## Gstt2 (Glutathione S-transferase theta-2) in Mus musculus

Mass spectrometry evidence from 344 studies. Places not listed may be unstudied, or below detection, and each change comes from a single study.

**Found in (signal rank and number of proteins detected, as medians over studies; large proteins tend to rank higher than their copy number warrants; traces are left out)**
  oocytes and preimplantation embryos; #180 of 2600 (1 study)
  mini-oocytes; #340 of 6000 (1 study)
  germinal vesicle oocytes; #270 of 3800 (2 studies, 240 to 300)
  2-cell embryo; #250 of 1800 (2 studies)
  gonadal adipose tissue; #520 of 6400 (1 study)
  late 2-cell embryo; #490 of 5200 (2 studies, 420 to 570)
  full-grown oocytes; #390 of 3200 (2 studies, 200 to 580)
  metaphase II oocytes; #290 of 1600 (1 study)
  MII oocytes; #450 of 3800 (4 studies, 290 to 620)
  1-cell embryo; #340 of 2000 (2 studies, 300 to 380)
  kidney; #530 of 4800 (28 studies, middle half 390 to 830)
  late 1-cell embryo; #560 of 5200 (2 studies, 560 to 570)
  large intestine; #710 of 7300 (1 study)
  pancreas; #710 of 7000 (3 studies, 550 to 1000)
  kidney tubules; #670 of 6100 (2 studies, 560 to 790)
  8-cell embryo; #380 of 1900 (4 studies, 310 to 560)
  urine; #390 of 2000 (1 study)
  oocytes; #470 of 2800 (6 studies, 110 to 2600)
  4-cell embryo; #380 of 1700 (4 studies, 240 to 540)
  subcutaneous white adipose tissue; #910 of 6100 (3 studies, 710 to 1100)
  seminal vesicle; #290 of 560 (1 study)
  liver; #860 of 4800 (89 studies, middle half 560 to 1200)
  kidney cortex; #550 of 1700 (2 studies, 290 to 820)
  primary hepatocytes; #940 of 4900 (2 studies, 560 to 1300)
  Th2 cells; #1100 of 7200 (2 studies, 590 to 1700)
  morula; #700 of 2400 (4 studies, 380 to 870)
  kidney (Mus musculus with Mouse kidney parvovirus); #680 of 2100 (1 study)
  brown adipose tissue; #1000 of 4500 (10 studies, middle half 1000 to 1100)
  adipose tissue; #1300 of 6500 (1 study)
  glomeruli; #1600 of 9700 (1 study)
  subcutaneous adipose tissue; #1300 of 6200 (2 studies, 820 to 1700)
  activated splenocytes; #1200 of 5000 (1 study)
  thymus; #1600 of 7800 (3 studies, 1400 to 4900)
  epididymal white adipose tissue; #1300 of 4800 (5 studies, 580 to 1800)
  hepatocytes; #1300 of 5300 (4 studies, 840 to 2500)
  CD8+ T cells; #1500 of 6500 (12 studies, middle half 1200 to 2000)
  CD4+ T cells; #1600 of 7100 (7 studies, 760 to 4600)
  bone marrow; #1700 of 7600 (2 studies, 1100 to 2300)
  Paneth cells (Mus musculus with Salmonella enterica); #1300 of 4600 (1 study)
  small intestine; #1500 of 6000 (2 studies, 1400 to 1700)
  Paneth cells; #1300 of 4600 (1 study)
  blastocyst; #1300 of 4200 (5 studies, 780 to 2700)
  glomerulus; #1500 of 5100 (4 studies, 550 to 3700)
  cerebrospinal fluid; #1100 of 2800 (1 study)
  marginal zone B cells; #1400 of 4900 (1 study)
  pancreatic islets; #1600 of 5900 (5 studies, 1200 to 3200)
  splenic marginal zone B cells; #1400 of 4900 (1 study)
  sperm; #1300 of 4200 (3 studies, 1200 to 1400)
  gonadal white adipocytes; #1800 of 7600 (1 study)
  intestinal organoids; #1500 of 5300 (2 studies, 1100 to 2000)
  distal colon; #1700 of 6000 (1 study)
  proximal colon; #1700 of 5900 (1 study)
  activated T cells; #1100 of 2300 (1 study)
  spleen; #1900 of 7500 (9 studies, middle half 1600 to 2200)
  spleen T cells; #1300 of 3300 (1 study)
  T cells; #1800 of 6100 (3 studies, 1600 to 2900)
  visceral adipose tissue; #1800 of 6300 (2 studies, 910 to 2700)
  γδT17 cells; #1800 of 6100 (1 study)
  spinal cord macrophages; #2100 of 8400 (1 study)
  prostate; #1300 of 3100 (2 studies, 1300 to 1400)
  alveolar type 2 cells; #1500 of 3700 (1 study)
  bone marrow pro/pre-B cells; #1600 of 4200 (1 study)
  lung; #2000 of 6300 (13 studies, middle half 1300 to 2600)
  reticulocytes; #1100 of 2000 (1 study)
  colon (Mus musculus with Citrobacter rodentium); #1700 of 4700 (1 study)
  ileum; #1600 of 3800 (2 studies, 800 to 2400)
  activated B cells; #2300 of 7800 (2 studies, 2000 to 2600)
  colon; #1600 of 3700 (10 studies, middle half 1400 to 1700)
  liver sinusoidal endothelial cells; #2100 of 6500 (1 study)
  colon crypt stem cells; #1100 of 1600 (1 study)
  cardiomyocytes; #2000 of 5500 (1 study)
  splenic red pulp macrophages; #2200 of 6400 (1 study)
  intestinal epithelial cells; #2400 of 7300 (1 study)
  cortical thymic epithelial cells; #1500 of 2900 (1 study)
  jejunum; #2100 of 5400 (3 studies, 1600 to 2500)
  stomach; #2500 of 7700 (3 studies, 1400 to 2600)
  spleen B cells; #2200 of 5900 (2 studies, 1900 to 2500)
  pre-B cells; #1600 of 3000 (2 studies, 1500 to 1600)
  aorta; #1900 of 4200 (2 studies, 1600 to 2100)
  intestine; #2600 of 7800 (2 studies, 1900 to 3300)
  cecum; #1900 of 4200 (1 study)
  abscess interface (Mus musculus with Staphylococcus aureus); #1400 of 2200 (1 study)
  lung neutrophils; #1900 of 4200 (1 study)
  retina; #2100 of 4800 (7 studies, 1300 to 3300)
  left ventricle; #2100 of 4800 (3 studies, 1800 to 2900)
  round spermatids; #2400 of 6100 (2 studies, 1900 to 2900)
  T-cell blasts; #2000 of 4100 (1 study)
  brain endothelial cells; #2300 of 5500 (3 studies, 2000 to 2300)
  reprogrammed hepatocytes; #1900 of 3800 (1 study)
  rectus femoris muscle; #1600 of 2700 (1 study)
  testis; #2200 of 5200 (7 studies, 1100 to 5600)
  ovary; #2700 of 6900 (2 studies, 2600 to 2700)
  B cells; #2700 of 6800 (2 studies, 1700 to 3600)
  pancreatic epithelial cells; #2400 of 5400 (1 study)
  sciatic nerve; #2700 of 6400 (5 studies, 1800 to 4000)
  left atrium; #2500 of 5300 (2 studies, 2000 to 3000)
  small intestine epithelium; #2300 of 4200 (2 studies, 2100 to 2400)
  leukemia stem cells; #2700 of 6100 (2 studies, 2500 to 2900)
  nucleus pulposus; #2300 of 4300 (1 study)
  liver endothelial cells; #2300 of 4100 (1 study)
  naive CD8+ T cells; #2500 of 4700 (2 studies, 1900 to 3100)
  peripheral nerve; #2000 of 2900 (1 study)
  heart; #2600 of 5200 (10 studies, middle half 2300 to 2900)
  Th17 cells; #2400 of 4600 (2 studies, 720 to 4200)
  right atrium; #2700 of 5500 (2 studies, 2100 to 3300)
  peritoneal macrophages; #3100 of 6800 (1 study)
  skeletal muscle; #2600 of 4600 (3 studies, 2200 to 3600)
  glomerular endothelial cells; #2400 of 4000 (1 study)
  cytotoxic T cells; #3100 of 6600 (5 studies, 2000 to 3400)
  dorsal root ganglion; #3500 of 7900 (3 studies, 3400 to 4800)
  mesangial cells; #2300 of 3500 (1 study)
  gastric epithelial cells; #2700 of 4400 (1 study)
  right ventricle; #2800 of 4900 (3 studies, 2100 to 3500)
  thoracic aorta; #3700 of 7900 (1 study)
  bone marrow inflammatory monocytes; #3400 of 6700 (1 study)
  forebrain; #3600 of 7600 (1 study)
  soleus muscle; #2900 of 4800 (5 studies, 1500 to 3200)
  cortex; #3500 of 6700 (1 study)
  neural retina; #3400 of 6200 (2 studies)
  hypothalamus; #3500 of 6300 (3 studies, 2200 to 4400)
  embryonic stem cells; #3200 of 5300 (3 studies, 2500 to 3400)
  natural killer cells; #3000 of 4600 (1 study)
  microglia; #3600 of 6500 (4 studies, 2700 to 4600)
  bone marrow neutrophils; #2900 of 4200 (1 study)
  neuroblastoma tumor; #4000 of 8200 (2 studies, 3300 to 4800)
  gastrocnemius muscle; #3000 of 4300 (2 studies, 2300 to 3600)
  paw skin; #3900 of 6900 (2 studies, 3800 to 3900)
  mast cells; #3800 of 6600 (1 study)
  colon epithelial cells; #4100 of 7300 (2 studies, 3900 to 4200)
  AML cells; #3600 of 5600 (1 study)
  gastruloids; #3400 of 5000 (1 study)
  spermatogonia; #3700 of 5900 (2 studies, 2500 to 4900)
  pluripotent stem cells; #4000 of 7000 (1 study)
  lung tumor; #3600 of 5500 (1 study)
  brain; #4400 of 7500 (5 studies, 3000 to 5200)
  lymph node T cells; #4500 of 7000 (1 study)
  bone marrow-derived macrophages; #4500 of 7200 (2 studies, 3700 to 5300)
  blood progenitor cells; #5000 of 8300 (1 study)
  mammary xenograft tumor (Homo sapiens with Mus musculus); #5000 of 8100 (1 study)
  cerebral cortex; #4600 of 6800 (1 study)
  kidney glomerulus; #5500 of 8800 (1 study)
  thalamus; #5600 of 8800 (1 study)
  IMG microglial cells; #5500 of 8100 (1 study)

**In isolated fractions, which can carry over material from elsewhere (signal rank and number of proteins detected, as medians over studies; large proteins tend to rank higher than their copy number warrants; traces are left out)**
  liver, cytoplasm; #440 of 6600 (1 study)
  kidney, nuclear extract; #480 of 7200 (1 study)
  primary hepatocytes, culture medium; #470 of 2900 (1 study)
  gonadal white adipocytes, culture medium; #760 of 6900 (1 study)
  liver, extracellular vesicles; #390 of 1400 (1 study)
  kidney, extracted fraction; #550 of 2300 (1 study)
  liver, membranes; #740 of 3500 (1 study)
  bone marrow, cytoplasm; #1500 of 7300 (1 study)
  liver, nuclear extract; #1600 of 6500 (1 study)
  brain microvessels, microvascular fragments; #2400 of 9100 (1 study)

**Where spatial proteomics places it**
  cytoplasm; liver

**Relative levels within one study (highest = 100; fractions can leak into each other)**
  2-cell embryo 100, metaphase II oocytes 88, 1-cell embryo 85, germinal vesicle oocytes 85, down to blastocyst 29
  left atrium 100, right atrium 85, right ventricle 45, left ventricle 13
  kidney 100, liver 61, brain 25
  kidney 100, spleen 36, thymus 22, lung 9
  4-cell embryo 100, 8-cell embryo 90, late 1-cell embryo 85, morula 85, down to blastocyst 32
  kidney 100, liver 81, brain 16
  kidney 100, gonadal adipose tissue 38, liver 33, subcutaneous white adipose tissue 26, down to brain 2
  sciatic nerve 100, dorsal root ganglion 58, paw skin 47, dorsal spinal cord 33

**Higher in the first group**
  rapamycin vs no rapamycin, both with anti-IgM + anti-CD40 + IL-4, in primary B cells from mouse lymph nodes, activated in culture: 1.7-fold (n=3)
  TLR9 ligand added vs none, in wild-type B cells stimulated with anti-IgM and anti-CD40, in splenic CD23+ B cells from mice, purified and stimulated in vitro: 3.3-fold (n=4)
  TLR9 ligand added vs none, in Rock1 knockout B cells stimulated with anti-IgM and anti-CD40, in splenic CD23+ B cells from mice, purified and stimulated in vitro: 3.2-fold (n=4)
  anti-IgM + anti-CD40 + IL-4 (40 h) vs naive, in B cells purified from lymph nodes of adult C57BL/6 mice: 1.8-fold (n=3)
  leukemia with heterozygous mutant IL7R vs control pro/pre-B cells, in sorted CD45-intermediate B220-intermediate IgM-negative pro- and pre-B cell precursors from bone marrow of mice: 1.7-fold (n=3)
  oxaliplatin (50 uM, 48 h) vs vehicle, in cultured dorsal root ganglion explants of adult wild-type mice: 1.6-fold (n=4)
  48 h of epiblast-like cell induction vs untreated, in mouse embryonic stem cells (E14TG2a) differentiated towards epiblast-like cells: 24-fold (n=4)
  72 h of epiblast-like cell induction vs untreated, in mouse embryonic stem cells (E14TG2a) differentiated towards epiblast-like cells: 43-fold (n=4)
  serum/LIF steady state vs 2iL ground state, in mouse E14Tg2a embryonic stem cells: 4.1-fold (n=3)
  epiblast-like stem cells (72 h) vs 2iL ground state, in mouse E14Tg2a embryonic stem cells: 5.9-fold (n=3)
  2iL to serum/LIF for 3 days vs 2iL, in mouse E14Tg2a embryonic stem cells: 5.4-fold (n=3)
  2iL to serum/LIF for 7 days vs 2iL, in mouse E14Tg2a embryonic stem cells: 5.8-fold (n=3)
  epiblast-like cells (48 h differentiation) vs naive embryonic stem cells, both wild type, in epiblast-like cells differentiated for 48 h from mouse J1 embryonic stem cells vs naive mouse J1 embryonic stem cells cultured in 2i/LIF: 1.5-fold (n=3)
  RDEB vs wild type, 3-4 weeks old, in forepaws of mice: 2.9-fold (n=3)
  72 h vs 0 h, in mouse embryonic stem cell-derived gastruloids: 1.5-fold (n=3)
  96 h vs 0 h, in mouse embryonic stem cell-derived gastruloids: 1.7-fold (n=3)
  48 h vs 0 h, in mouse embryonic stem cell-derived gastruloids: 1.8-fold (n=3)
  differentiated enterocyte-like state (Wnt inhibition with IWP-2) vs crypt-like state (Wnt stimulation with CHIR99021), in mini-gut organoids grown from mouse Lgr5+ intestinal stem cells in Matrigel: 1.7-fold (n=3)
  differentiated (Wnt inhibition, IWP-2) vs crypt-like (Wnt stimulation, CHIR99021), in mini-gut organoids grown in Matrigel from mouse Lgr5+ intestinal stem cells: 1.8-fold (n=3)
  4 weeks vs 1 week of age, in kidney of C57BL/6J mice: 2.5-fold (n=10)
  Coasy ASO vs control ASO, both on CDAHFD, in liver of mice: 1.9-fold (n=6)
  NPLC0393 vs no NPLC0393, both with CCl4, in liver of male C57BL/6 mice: 1.6-fold (n=3)
  IMT vs vehicle, both on a high-fat diet, in liver tissue of adult male C57BL/6N mice on a high-fat diet: 1.6-fold (n=3)
  postnatal day 5 vs day 2, in oocytes isolated from mouse ovaries: 5.1-fold (n=6)
  postnatal day 15 vs day 10, in oocytes isolated from mouse ovaries: 1.6-fold (n=6)
  beta-cell Vps41 knockout vs floxed control, in pancreatic islets of female mice: 2.3-fold (n=3)
  voluntary wheel running vs sedentary, female mice at ZT16, in quadriceps muscle of young mice: 1.6-fold (n=3)
  4 weeks vs 1 week of age, in spleen of C57BL/6J mice: 1.7-fold (n=10)
  PolgA mtDNA mutator vs wild type, both sedentary, in striatum of 30-week-old male mice: 1.3-fold (n=4)

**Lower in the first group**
  LPS + IL-4 stimulation vs naive, in primary B cells from mouse lymph nodes, activated in culture: 2.1-fold (n=3)
  activated vs naive, in primary B cells from mouse lymph nodes: 1.6-fold (n=3)
  anti-IgM (40 h) vs naive, in B cells purified from lymph nodes of adult C57BL/6 mice: 2-fold (n=3)
  anti-IgM + anti-CD40 (40 h) vs naive, in B cells purified from lymph nodes of adult C57BL/6 mice: 1.6-fold (n=3)
  blastocyst vs full-grown oocyte, in blastocysts from C57BL/6J female x PWK/PhJ male mice, cultured in vitro from 8-cell embryos vs full-grown oocytes of C57BL/6J female mice: 4.9-fold (n=2)
  CD3/CD28 activation for 48 h vs non-stimulated, empty vector, in primary CD4+ T cells from mice transduced with an empty vector: 1.5-fold (n=4)
  CD3/CD28 stimulation for 48 h vs not stimulated, Foxk1 knockout, in CD8+ T cells from wild-type mice: 1.7-fold (n=4)
  DSS colitis day 10 vs healthy, in decellularized extracellular matrix of colon from mice: 4.2-fold (n=5)
  8 weeks high-fat diet vs 8 weeks regular chow, in epididymal visceral white adipose tissue of mice: 4-fold (n=5)
  4 weeks high-fat diet then 4 weeks chow vs 8 weeks regular chow, in epididymal visceral white adipose tissue of mice: 5.6-fold (n=5)
  120 h vs 0 h, in mouse embryonic stem cell-derived gastruloids: 1.5-fold (n=3)
  medium from Atg7 knockout adipocytes vs medium from wild type adipocytes, both on high-fat diet, in medium conditioned for 24 h by gonadal white adipose tissue adipocytes from high-fat-diet-fed mice: 1.8-fold (n=4)
  high-fat diet-induced obesity vs chow-fed control, in inguinal white adipose tissue of adult male C57BL/6J mice: 1.8-fold (n=5)
  wild-type Citrobacter rodentium infection vs uninfected, in intestinal epithelial cells isolated from the colon of mice: 1.7-fold (n=2)
  unilateral ureteral obstruction vs sham operation, in kidney of adult mice: 3.9-fold (n=5)
  Slc6a6 (TauT) knockout vs wild type, in Lin-negative leukemia stem cells sorted from spleens of leukemic mice: 2.8-fold (n=5)
  SEKI melanoma xenograft cachexia vs tumour-free controls, females, in liver of BALB/c nude mice: 1.3-fold (n=2)
  CCl4 vs olive oil control, in liver of male C57BL/6 mice: 1.6-fold (n=3)
  HPRT1 DsiRNA lipid nanoparticles vs no lipid nanoparticles, wild type, in liver of mice: 2.1-fold (n=3)
  HPRT1 DsiRNA lipid nanoparticles vs no lipid nanoparticles, LDLR knockout, in liver of mice: 1.6-fold (n=3)
  high-fat diet vs normal chow diet, in liver of adult male C57BL/6J mice: 1.9-fold (n=2)
  hepatocyte Tsc1 knockout with RagA GTP vs wild type, in livers of adult female mice after 24 h fasting: 1.5-fold (n=4)
  C26 tumour-bearing cachexia vs PBS control, both vehicle-treated, in liver of adult male CD2F1 mice: 1.6-fold (n=4)
  long-acting glucagon analogue vs vehicle, chow diet, in liver of mice: 2.2-fold (n=4)
  long-acting glucagon analogue vs vehicle, wild type on high-fat diet, in liver of mice: 1.7-fold (n=4)
  4F mini-oocytes (day 21) vs in vivo fully grown oocytes, in oocyte-like cells (mini-oocytes) induced in culture from mouse embryonic stem cells vs fully grown oocytes collected from ovaries of mice: 2.2-fold (n=3)
  8F mini-oocytes (day 21) vs in vivo fully grown oocytes, in oocyte-like cells (mini-oocytes) induced in culture from mouse embryonic stem cells vs fully grown oocytes collected from ovaries of mice: 2.5-fold (n=3)
  Stat3 S727 mutant vs wild type, in in vitro differentiated Th17 T cells from mouse: 1.7-fold (n=4)
  high-fat diet vs control diet, in visceral white adipose tissue of adult male C57BL/6 mice: 1.9-fold (n=6)

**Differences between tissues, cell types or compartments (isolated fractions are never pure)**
  isolated brain endothelial cells vs full brain tissue, in Mus musculus: 11-fold higher (n=4)
  dorsal spinal cord vs dorsal root ganglia, in Mus musculus: 1.7-fold lower (n=6)
  kidney vs brain, in Mus musculus: 4-fold higher (n=2)
  kidney vs brain, in Mus musculus: 6.3-fold higher (n=2)
  kidney vs liver, ZT4, in Mus musculus nuclear extract: 5.1-fold higher (n=3)
  kidney vs liver, ZT7, in Mus musculus nuclear extract: 7-fold higher (n=3)
  abscess vs cortex, 4 days post infection, in Mus musculus: quantified only in Cortex 4 dpi (n=3)
  left atrium vs left ventricle, in heart tissue of mice: 6.6-fold higher (n=3)
  liver vs brain, in Mus musculus: 2.5-fold higher (n=2)
  liver vs brain, in Mus musculus: 5.1-fold higher (n=2)
  lung vs kidney, in Mus musculus: 13-fold lower (n=3)
  lung vs liver, ZT7, in Mus musculus nuclear extract: 1.6-fold lower (n=3)
  lung vs liver, ZT10, in Mus musculus nuclear extract: 9.2-fold lower (n=3)
  exosomes vs parental cell lysate, in Mus musculus T-cell blasts: 2.2-fold lower (n=3)
  TIS vs parental cell lysate, in Mus musculus T-cell blasts: 9-fold lower (n=3)
  thymus vs spleen, in Mus musculus: 1.9-fold lower (n=3)